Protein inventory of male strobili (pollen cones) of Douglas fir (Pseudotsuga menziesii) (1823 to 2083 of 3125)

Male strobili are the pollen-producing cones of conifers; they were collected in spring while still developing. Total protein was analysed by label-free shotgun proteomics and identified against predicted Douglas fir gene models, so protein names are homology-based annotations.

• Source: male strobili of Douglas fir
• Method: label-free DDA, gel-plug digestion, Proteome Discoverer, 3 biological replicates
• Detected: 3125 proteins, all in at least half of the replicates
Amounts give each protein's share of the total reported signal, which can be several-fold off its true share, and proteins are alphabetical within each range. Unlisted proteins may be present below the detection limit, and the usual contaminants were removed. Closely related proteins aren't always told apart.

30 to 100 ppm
{"id": "PSME_00000198-RA", "name": "sorting nexin 1 isoform X1"}
{"id": "PSME_00000479-RA", "name": "DNA helicase, TBP-interacting protein"}
{"id": "PSME_00000556-RA", "name": "aldehyde dehydrogenase family protein"}
{"id": "PSME_00000833-RA", "name": "villin-4"}
{"id": "PSME_00000880-RA", "name": "Succinate dehydrogenase 5"}
{"id": "PSME_00000946-RA", "name": "4-hydroxy-3-methylbut-2-en-1-yl diphosphate synthase, chloroplastic"}
{"id": "PSME_00001080-RA", "name": "probable beta-D-xylosidase 5"}
{"id": "PSME_00001081-RA", "name": "porphobilinogen deaminase, chloroplastic-like isoform X3"}
{"id": "PSME_00001162-RA", "name": "sucrose synthase 2"}
{"id": "PSME_00001415-RA", "name": "argininosuccinate lyase, chloroplastic"}
{"id": "PSME_00001595-RA", "name": "acidic leucine-rich nuclear phosphoprotein 32-related protein"}
{"id": "PSME_00002297-RA", "name": "enolase 1-like"}
{"id": "PSME_00002358-RA", "name": "phosphoenolpyruvate carboxykinase"}
{"id": "PSME_00002360-RA", "name": "lactoylglutathione lyase"}
{"id": "PSME_00002424-RA", "name": ""}
{"id": "PSME_00002475-RA", "name": "cytochrome b6-f complex iron-sulfur subunit 2, chloroplastic"}
{"id": "PSME_00002804-RA", "name": "P-loop containing nucleoside triphosphate hydrolases superfamily protein isoform 2"}
{"id": "PSME_00002859-RA", "name": "elongation factor Ts, mitochondrial"}
{"id": "PSME_00003124-RA", "name": "UDP-glucose:glycoprotein glucosyltransferase"}
{"id": "PSME_00003192-RA", "name": "EH domain-containing protein 1"}
{"id": "PSME_00003658-RA", "name": "NADH-ubiquinone oxidoreductase 20.9 kDa subunit"}
{"id": "PSME_00003705-RA", "name": "flowering time control protein FCA isoform X2"}
{"id": "PSME_00003741-RA", "name": "mitochondrial outer membrane import complex protein METAXIN"}
{"id": "PSME_00003809-RA", "name": "Maf protein-like protein"}
{"id": "PSME_00003890-RA", "name": "PUTATIVE TYPE 1 MEMBRANE family protein"}
{"id": "PSME_00003908-RA", "name": "1,2-dihydroxy-3-keto-5-methylthiopentene dioxygenase 2"}
{"id": "PSME_00003972-RA", "name": "ABC transporter F family member 3"}
{"id": "PSME_00004056-RA", "name": "polypyrimidine tract-binding protein homolog 3 isoform X1"}
{"id": "PSME_00004227-RA", "name": "ferredoxin-dependent glutamate synthase, chloroplastic"}
{"id": "PSME_00004401-RA", "name": "FRIGIDA-like protein 3"}
{"id": "PSME_00004498-RA", "name": "coatomer subunit beta'-1-like isoform X1"}
{"id": "PSME_00004871-RA", "name": "alpha-galactosidase 1-like isoform X1"}
{"id": "PSME_00005053-RA", "name": "17.1 kDa class II heat shock protein"}
{"id": "PSME_00005258-RA", "name": "enolase"}
{"id": "PSME_00005401-RA", "name": "glutamine--tRNA ligase"}
{"id": "PSME_00005427-RA", "name": "probable glycerophosphoryl diester phosphodiesterase 2"}
{"id": "PSME_00005525-RA", "name": "transcription factor Pur-alpha 1-like isoform X1"}
{"id": "PSME_00005540-RA", "name": "probably inactive leucine-rich repeat receptor-like protein kinase IMK2"}
{"id": "PSME_00005638-RA", "name": "aspartic proteinase nepenthesin-1-like"}
{"id": "PSME_00006251-RA", "name": "26S proteasome regulatory subunit RPN13"}
{"id": "PSME_00006420-RA", "name": "conserved oligomeric Golgi complex subunit 3"}
{"id": "PSME_00006609-RA", "name": "heterogeneous nuclear ribonucleoprotein 1"}
{"id": "PSME_00007049-RA", "name": "ADP,ATP carrier protein 1, mitochondrial-like"}
{"id": "PSME_00007157-RA", "name": "bark storage protein A-like isoform X1"}
{"id": "PSME_00007173-RA", "name": "serine/threonine-protein phosphatase PP2A catalytic subunit"}
{"id": "PSME_00007922-RA", "name": "pectinesterase-like"}
{"id": "PSME_00007931-RA", "name": "LOW QUALITY PROTEIN: presequence protease 1, chloroplastic/mitochondrial-like, partial"}
{"id": "PSME_00008156-RA", "name": "Long chain acyl-CoA synthetase 7"}
{"id": "PSME_00008217-RA", "name": "50S ribosomal protein L21"}
{"id": "PSME_00008229-RA", "name": "chaperone protein dnaJ 15-like isoform X2"}
{"id": "PSME_00008320-RA", "name": "probable pectinesterase/pectinesterase inhibitor 51"}
{"id": "PSME_00008845-RA", "name": "elongation factor 1-gamma 2-like"}
{"id": "PSME_00008982-RA", "name": "phosphoribosylglycinamide formyltransferase, chloroplastic"}
{"id": "PSME_00009195-RA", "name": "farnesylcysteine lyase"}
{"id": "PSME_00009243-RA", "name": "aldehyde dehydrogenase family 3 member F1"}
{"id": "PSME_00009246-RA", "name": "probable glucan 1,3-alpha-glucosidase"}
{"id": "PSME_00009744-RA", "name": "protein TUNICAMYCIN INDUCED 1"}
{"id": "PSME_00009806-RA", "name": "zeaxanthin epoxidase, chloroplastic-like"}
{"id": "PSME_00009929-RA", "name": "protein pleiotropic regulatory locus 1"}
{"id": "PSME_00010258-RA", "name": "protein transport protein Sec24-like At3g07100"}
{"id": "PSME_00010733-RA", "name": "trans-cinnamate 4-monooxygenase"}
{"id": "PSME_00010763-RA", "name": "programmed cell death protein 4-like"}
{"id": "PSME_00010814-RA", "name": "DEAD-box ATP-dependent RNA helicase 20"}
{"id": "PSME_00010853-RA", "name": "CO(2)-response secreted protease"}
{"id": "PSME_00011005-RA", "name": "importin beta-like SAD2"}
{"id": "PSME_00011074-RA", "name": "pleckstrin homology domain-containing family A member 8-like"}
{"id": "PSME_00011205-RA", "name": "alcohol dehydrogenase 1"}
{"id": "PSME_00011219-RA", "name": "Interactor of constitutive active ROPs 2"}
{"id": "PSME_00011245-RA", "name": "CBS domain-containing protein CBSCBSPB5 isoform X1"}
{"id": "PSME_00011313-RA", "name": "uncharacterized Rho GTPase-activating protein At5g61530 isoform X2"}
{"id": "PSME_00011739-RA", "name": "outer envelope protein 64, mitochondrial"}
{"id": "PSME_00012836-RA", "name": "intracellular hyaluronan-binding protein 4 isoform X1"}
{"id": "PSME_00013252-RA", "name": "protein STRUBBELIG-RECEPTOR FAMILY 8"}
{"id": "PSME_00013274-RA", "name": "glutathione synthetase, chloroplastic"}
{"id": "PSME_00013306-RA", "name": "translation initiation factor IF-2, chloroplastic isoform X1"}
{"id": "PSME_00013419-RA", "name": "dirigent protein 22-like"}
{"id": "PSME_00013514-RA", "name": "zeatin O-glucosyltransferase-like"}
{"id": "PSME_00013572-RA", "name": "BAG family molecular chaperone regulator 1"}
{"id": "PSME_00013636-RA", "name": "laccase-12-like"}
{"id": "PSME_00013820-RA", "name": "DEAD-box ATP-dependent RNA helicase 7"}
{"id": "PSME_00014085-RA", "name": "ribosomal protein S11 (chloroplast)"}
{"id": "PSME_00014359-RA", "name": "beta-fructofuranosidase, insoluble isoenzyme CWINV1"}
{"id": "PSME_00014555-RA", "name": "transcription factor BTF3 homolog 4-like isoform X2"}
{"id": "PSME_00014907-RA", "name": "casein kinase I isoform delta-like"}
{"id": "PSME_00014937-RA", "name": "protein ASPARTIC PROTEASE IN GUARD CELL 2-like"}
{"id": "PSME_00015161-RA", "name": "protein FAM98B"}
{"id": "PSME_00015268-RA", "name": "GDSL esterase/lipase At5g45910"}
{"id": "PSME_00015539-RA", "name": "probable N-acetyl-gamma-glutamyl-phosphate reductase, chloroplastic"}
{"id": "PSME_00015567-RA", "name": "acid phosphatase survival protein SurE"}
{"id": "PSME_00015569-RA", "name": "4-coumarate--CoA ligase 2"}
{"id": "PSME_00015720-RA", "name": "peroxisomal membrane protein 11C-like"}
{"id": "PSME_00015755-RA", "name": "aldehyde dehydrogenase family 2 member C4 isoform X2"}
{"id": "PSME_00015789-RA", "name": "4-diphosphocytidyl-2-C-methyl-D-erythritol kinase, chloroplastic/chromoplastic-like"}
{"id": "PSME_00016678-RA", "name": "not_annotated"}
{"id": "PSME_00017103-RA", "name": ""}
{"id": "PSME_00017263-RA", "name": "asparagine synthetase"}
{"id": "PSME_00017374-RA", "name": "glucan endo-1,3-beta-glucosidase-like"}
{"id": "PSME_00017692-RA", "name": "vacuolar-sorting receptor 6"}
{"id": "PSME_00017755-RA", "name": "DAG protein, chloroplastic"}
{"id": "PSME_00018127-RA", "name": "4-hydroxy-tetrahydrodipicolinate synthase, chloroplastic-like"}
{"id": "PSME_00018317-RA", "name": "protein TOC75-3, chloroplastic"}
{"id": "PSME_00018319-RA", "name": "peptidyl-prolyl cis-trans isomerase NIMA-interacting 4"}
{"id": "PSME_00018465-RA", "name": "50S ribosomal protein L9, chloroplastic"}
{"id": "PSME_00018556-RA", "name": "(DL)-glycerol-3-phosphatase 2 isoform X1"}
{"id": "PSME_00018679-RA", "name": "70 kDa peptidyl-prolyl isomerase-like isoform X1"}
{"id": "PSME_00018691-RA", "name": "ATP-dependent Clp protease proteolytic subunit 2, mitochondrial-like"}
{"id": "PSME_00018978-RA", "name": "probable methionine--tRNA ligase"}
{"id": "PSME_00019029-RA", "name": "phosphoribosylaminoimidazole carboxylase, chloroplastic"}
{"id": "PSME_00019120-RA", "name": "BSD domain containing protein"}
{"id": "PSME_00019261-RA", "name": "protein RST1"}
{"id": "PSME_00019300-RA", "name": "WEB family protein At3g02930, chloroplastic"}
{"id": "PSME_00019388-RA", "name": "nascent polypeptide-associated complex subunit alpha-like protein 1"}
{"id": "PSME_00019474-RA", "name": "protein WEAK CHLOROPLAST MOVEMENT UNDER BLUE LIGHT 1-like"}
{"id": "PSME_00019499-RA", "name": "acetylglutamate kinase, chloroplastic-like"}
{"id": "PSME_00019984-RA", "name": "serine/arginine-rich-splicing factor SR34-like"}
{"id": "PSME_00020288-RA", "name": "uridine kinase-like protein 1, chloroplastic"}
{"id": "PSME_00020382-RA", "name": "outer envelope pore protein 16, chloroplastic"}
{"id": "PSME_00020389-RA", "name": "peroxidase 4-like"}
{"id": "PSME_00020438-RA", "name": "aquaporin PIP1-3-like"}
{"id": "PSME_00020924-RA", "name": "probable cytosolic iron-sulfur protein assembly protein CIAO1 homolog isoform X2"}
{"id": "PSME_00021291-RA", "name": "phosphoenolpyruvate carboxylase 4-like"}
{"id": "PSME_00022125-RA", "name": "12-oxophytodienoate reductase 2-like isoform X1"}
{"id": "PSME_00022438-RA", "name": "glycerophosphodiester phosphodiesterase GDPD6-like"}
{"id": "PSME_00022496-RA", "name": "alcohol dehydrogenase-like"}
{"id": "PSME_00022497-RA", "name": "CBS domain-containing protein CBSCBSPB3"}
{"id": "PSME_00022541-RA", "name": "apoptotic chromatin condensation inducer in the nucleus isoform X1"}
{"id": "PSME_00022661-RA", "name": "ATP-dependent Clp protease proteolytic subunit 6, chloroplastic"}
{"id": "PSME_00022759-RA", "name": "quinone oxidoreductase-like protein 2 homolog"}
{"id": "PSME_00023026-RA", "name": "6-phosphofructo-2-kinase/fructose-2,6-bisphosphatase isoform X1"}
{"id": "PSME_00023028-RA", "name": "ABC transporter B family member 15-like"}
{"id": "PSME_00023315-RA", "name": "copper chaperone for superoxide dismutase, chloroplastic"}
{"id": "PSME_00023406-RA", "name": "protein STRICTOSIDINE SYNTHASE-LIKE 6"}
{"id": "PSME_00023444-RA", "name": "peptidase family protein"}
{"id": "PSME_00023672-RA", "name": "eukaryotic translation initiation factor 3 subunit B-like"}
{"id": "PSME_00023714-RA", "name": "knob-associated histidine-rich protein-like"}
{"id": "PSME_00023779-RA", "name": "probable phospholipid hydroperoxide glutathione peroxidase"}
{"id": "PSME_00023862-RA", "name": "NPL4-like protein 1"}
{"id": "PSME_00023958-RA", "name": "homoserine kinase"}
{"id": "PSME_00024161-RA", "name": "adenosine kinase 2"}
{"id": "PSME_00024263-RA", "name": "mucin-19-like isoform X2"}
{"id": "PSME_00024376-RA", "name": "mitogen-activated protein kinase kinase 6"}
{"id": "PSME_00024393-RA", "name": "proline-rich receptor-like protein kinase PERK15"}
{"id": "PSME_00024602-RA", "name": "patellin-3"}
{"id": "PSME_00025034-RA", "name": "phosphoribosylamine--glycine ligase"}
{"id": "PSME_00025051-RA", "name": "hypothetical protein GUITHDRAFT_137962"}
{"id": "PSME_00025367-RA", "name": "succinate dehydrogenase subunit 5, mitochondrial"}
{"id": "PSME_00025493-RA", "name": "TBC1 domain family member 13-like"}
{"id": "PSME_00025735-RA", "name": "50S ribosomal protein L11, chloroplastic isoform X2"}
{"id": "PSME_00025819-RA", "name": "dentin sialophosphoprotein-like isoform X3"}
{"id": "PSME_00025838-RA", "name": "proliferating cell nuclear antigen"}
{"id": "PSME_00025997-RA", "name": "peptide methionine sulfoxide reductase B5-like isoform X1"}
{"id": "PSME_00026199-RA", "name": "aldehyde dehydrogenase family 2 member B7, mitochondrial-like"}
{"id": "PSME_00026521-RA", "name": "E3 ubiquitin-protein ligase RING1-like"}
{"id": "PSME_00026527-RA", "name": "katanin p60 ATPase-containing subunit A1"}
{"id": "PSME_00027180-RA", "name": "peptidyl-prolyl cis-trans isomerase FKBP53"}
{"id": "PSME_00027374-RA", "name": "subtilisin-like protease SBT2.4"}
{"id": "PSME_00027843-RA", "name": "amidase 1-like isoform X1"}
{"id": "PSME_00028418-RA", "name": "(R)-mandelonitrile lyase-like isoform X1"}
{"id": "PSME_00028527-RA", "name": "lysosomal Pro-X carboxypeptidase isoform X1"}
{"id": "PSME_00028970-RA", "name": "peroxisomal (S)-2-hydroxy-acid oxidase GLO4-like"}
{"id": "PSME_00029135-RA", "name": "probable linoleate 9S-lipoxygenase 5-like"}
{"id": "PSME_00029203-RA", "name": "ABC transporter I family member 20 isoform X1"}
{"id": "PSME_00029239-RA", "name": "Acid phosphatase 1 precursor, putative"}
{"id": "PSME_00029757-RA", "name": "GDSL esterase/lipase At4g01130-like"}
{"id": "PSME_00029871-RA", "name": "28 kDa ribonucleoprotein, chloroplastic-like"}
{"id": "PSME_00030153-RA", "name": "lysosomal beta glucosidase-like"}
{"id": "PSME_00030482-RA", "name": "probable glutamyl endopeptidase, chloroplastic isoform X3"}
{"id": "PSME_00030563-RA", "name": "organellar oligopeptidase A"}
{"id": "PSME_00030812-RA", "name": "26S proteasome non-ATPase regulatory subunit 8 homolog A"}
{"id": "PSME_00030823-RA", "name": "peptide-N4-(N-acetyl-beta-glucosaminyl)asparagine amidase A-like isoform X3"}
{"id": "PSME_00030979-RA", "name": "RNA-binding protein CP29B, chloroplastic"}
{"id": "PSME_00031690-RA", "name": "transcription factor BTF3 homolog 4-like isoform X1"}
{"id": "PSME_00032225-RA", "name": "12-oxophytodienoate reductase 2-like isoform X2"}
{"id": "PSME_00032288-RA", "name": "mitochondrial import inner membrane translocase subunit TIM44-2"}
{"id": "PSME_00032338-RA", "name": "aldehyde dehydrogenase family 3 member H1-like"}
{"id": "PSME_00032483-RA", "name": "phosphoglycolate phosphatase 1B, chloroplastic-like"}
{"id": "PSME_00032499-RA", "name": "CCR4-NOT transcription complex subunit 1-like isoform X3"}
{"id": "PSME_00032525-RA", "name": "probable histone-arginine methyltransferase 1.3"}
{"id": "PSME_00032882-RA", "name": "bifunctional riboflavin kinase/FMN phosphatase"}
{"id": "PSME_00032893-RA", "name": "Periplasmic beta-glucosidase"}
{"id": "PSME_00034024-RA", "name": "thiamine biosynthetic bifunctional enzyme TH1, chloroplastic isoform X2"}
{"id": "PSME_00034275-RA", "name": "dnaJ protein P58IPK homolog"}
{"id": "PSME_00034343-RA", "name": "core histone H2A/H2B/H3/H4"}
{"id": "PSME_00034982-RA", "name": "probable protein kinase At2g41970"}
{"id": "PSME_00035104-RA", "name": "ferritin-3, chloroplastic"}
{"id": "PSME_00035373-RA", "name": "Olee1-like protein"}
{"id": "PSME_00035376-RA", "name": "microtubule-associated protein RP/EB family member 1B-like"}
{"id": "PSME_00035901-RA", "name": "glycine-rich cell wall structural protein-like"}
{"id": "PSME_00035998-RA", "name": "ras-related protein Rab11C"}
{"id": "PSME_00036090-RA", "name": "importin subunit beta-1"}
{"id": "PSME_00036140-RA", "name": "pheophorbide a oxygenase, chloroplastic"}
{"id": "PSME_00036347-RA", "name": "dnaJ homolog subfamily B member 13-like"}
{"id": "PSME_00036862-RA", "name": "thaumatin-like protein 1"}
{"id": "PSME_00037003-RA", "name": "leucoanthocyanidin dioxygenase"}
{"id": "PSME_00037078-RA", "name": "D-amino-acid transaminase, chloroplastic"}
{"id": "PSME_00037112-RA", "name": "fructose-bisphosphate aldolase class-II protein"}
{"id": "PSME_00037349-RA", "name": "spartin-like"}
{"id": "PSME_00037374-RA", "name": "glucan endo-1,3-beta-glucosidase-like"}
{"id": "PSME_00037911-RA", "name": "Xylem bark cysteine peptidase 3 isoform 1"}
{"id": "PSME_00038507-RA", "name": "BON1-associated protein 2"}
{"id": "PSME_00038613-RA", "name": "receptor-like serine/threonine-protein kinase ALE2"}
{"id": "PSME_00038764-RA", "name": "uncharacterized acetyltransferase At3g50280-like"}
{"id": "PSME_00038868-RA", "name": "beta-ureidopropionase"}
{"id": "PSME_00039135-RA", "name": "alpha-soluble NSF attachment protein-like"}
{"id": "PSME_00039171-RA", "name": "haloacid dehalogenase-like hydrolase domain-containing protein 3"}
{"id": "PSME_00039505-RA", "name": "xylulose kinase-like isoform X3"}
{"id": "PSME_00040213-RA", "name": "peroxisomal membrane protein 11D-like"}
{"id": "PSME_00040978-RA", "name": "UDP-glycosyltransferase 74F1-like"}
{"id": "PSME_00041149-RA", "name": "pyrophosphate-energized vacuolar membrane proton pump-like"}
{"id": "PSME_00041249-RA", "name": "not_annotated"}
{"id": "PSME_00041799-RA", "name": "LOW QUALITY PROTEIN: glutamate decarboxylase"}
{"id": "PSME_00041931-RA", "name": "heterogeneous nuclear ribonucleoprotein U-like protein 1 isoform X1"}
{"id": "PSME_00042409-RA", "name": "60S ribosomal protein L7-2"}
{"id": "PSME_00042725-RA", "name": "60S ribosomal protein L26-1"}
{"id": "PSME_00042919-RA", "name": "syntaxin-61-like"}
{"id": "PSME_00042988-RA", "name": "acyl-coenzyme A oxidase 3, peroxisomal-like"}
{"id": "PSME_00043294-RA", "name": "20 kDa chaperonin, chloroplastic"}
{"id": "PSME_00043523-RA", "name": "DCD domain protein, putative isoform 2"}
{"id": "PSME_00043607-RA", "name": "beta-amylase 1, chloroplastic-like"}
{"id": "PSME_00043770-RA", "name": "ADP-ribosylation factor-like protein 8B"}
{"id": "PSME_00044312-RA", "name": "beta-adaptin-like protein A"}
{"id": "PSME_00044646-RA", "name": ""}
{"id": "PSME_00044951-RA", "name": "MLP-like protein 423"}
{"id": "PSME_00045315-RA", "name": "protein CYPRO4"}
{"id": "PSME_00045596-RA", "name": "reticulocalbin-1"}
{"id": "PSME_00046128-RA", "name": "anthocyanidin reductase"}
{"id": "PSME_00046448-RA", "name": "2-oxoglutarate-iron(II)-dependent oxygenase"}
{"id": "PSME_00046482-RA", "name": "phosphoenolpyruvate carboxylase 4 isoform X2"}
{"id": "PSME_00046562-RA", "name": "5-oxoprolinase"}
{"id": "PSME_00047131-RA", "name": "mannan endo-1,4-beta-mannosidase 7-like"}
{"id": "PSME_00047487-RA", "name": "14-3-3 protein 4"}
{"id": "PSME_00047537-RA", "name": "glucan endo-1,3-beta-glucosidase"}
{"id": "PSME_00048296-RA", "name": "protein HOTHEAD-like"}
{"id": "PSME_00048674-RA", "name": "cysteine-rich repeat secretory protein 15"}
{"id": "PSME_00049674-RA", "name": "alkaline/neutral invertase CINV2-like"}
{"id": "PSME_00049880-RA", "name": "nuclear pore complex protein NUP93A"}
{"id": "PSME_00050139-RA", "name": "protein HOTHEAD-like"}
{"id": "PSME_00050277-RA", "name": "Peptidyl-prolyl cis-trans isomerase Pin1"}
{"id": "PSME_00050308-RA", "name": "thioredoxin F-type, chloroplastic-like"}
{"id": "PSME_00050333-RA", "name": "translocase of chloroplast 34, chloroplastic"}
{"id": "PSME_00051235-RA", "name": "2-methyl-6-phytyl-1,4-hydroquinone methyltransferase, chloroplastic-like"}
{"id": "PSME_00052358-RA", "name": "germin-like protein subfamily 1 member 1"}
{"id": "PSME_00052472-RA", "name": "scopoletin glucosyltransferase"}
{"id": "PSME_00052508-RA", "name": "protein PSP2"}
{"id": "PSME_00052770-RA", "name": "cysteine-rich receptor-like protein kinase 10"}
{"id": "PSME_00052854-RA", "name": "elongation factor Tu, chloroplastic-like"}
{"id": "PSME_00053056-RA", "name": "neurofilament heavy polypeptide-like"}
{"id": "PSME_00053272-RA", "name": "DNA-binding family protein"}
{"id": "PSME_00053283-RA", "name": ""}
{"id": "PSME_00053525-RA", "name": "aspartic proteinase nepenthesin-2-like"}
{"id": "PSME_00053923-RA", "name": "lipoamide acyltransferase component of branched-chain alpha-keto acid dehydrogenase complex, mitochondrial isoform X2"}
{"id": "PSME_00055258-RA", "name": "kinesin light chain, putative"}
{"id": "PSME_00055516-RA", "name": "Flavonoid 3'-hydroxylase isoform 2"}
{"id": "PSME_00055729-RA", "name": "17.4 kDa class III heat shock protein"}
{"id": "PSME_00056043-RA", "name": "BAHD acyltransferase DCR"}
{"id": "PSME_00056127-RA", "name": "acetyl-CoA carboxylase beta subunit (chloroplast)"}
{"id": "PSME_00056175-RA", "name": "translocase of chloroplast 120, chloroplastic-like isoform X1"}
{"id": "PSME_00056352-RA", "name": "probable prefoldin subunit 2"}
{"id": "PSME_00056531-RA", "name": "probable acetyltransferase NATA1-like"}
{"id": "PSME_00056584-RA", "name": "ataxin-3 homolog isoform X2"}
{"id": "PSME_00057057-RA", "name": "serine carboxypeptidase-like enzyme"}